== BT_1574 Putative outer membrane protein, Bacteroides thetaiotaomicron ==

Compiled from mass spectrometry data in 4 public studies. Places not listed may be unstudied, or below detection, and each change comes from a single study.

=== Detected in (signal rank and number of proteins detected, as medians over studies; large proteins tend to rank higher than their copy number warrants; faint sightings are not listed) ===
cultured cells — #660 of 2000 (2 studies, 400 to 930)

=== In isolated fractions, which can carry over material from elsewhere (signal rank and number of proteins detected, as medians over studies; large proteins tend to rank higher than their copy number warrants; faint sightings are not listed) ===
cultured cells, membranes — #47 of 3200 (1 study)
cultured cells, outer membrane vesicles — #27 of 760 (1 study)

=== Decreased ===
Bacteroides thetaiotaomicron VPI-5482 cultures in minimal medium; egg-white protein vs glucose as sole carbon source: 2.6× (n=3)
Bacteroides thetaiotaomicron VPI-5482 cultures in minimal medium; mucin vs glucose as sole carbon source: 7.2× (n=3)
whole cells of Bacteroides thetaiotaomicron VPI-5482; BT1221 (G6PDH) deletion vs wild type: 4.5× (n=6)
whole cells of Bacteroides thetaiotaomicron VPI-5482; rokA (glucokinase) deletion vs wild type: 2.9× (n=5)
whole cells of Bacteroides thetaiotaomicron VPI-5482; rokA deletion in ppGpp0 background vs ppGpp0 alone: 2.5× (n=6)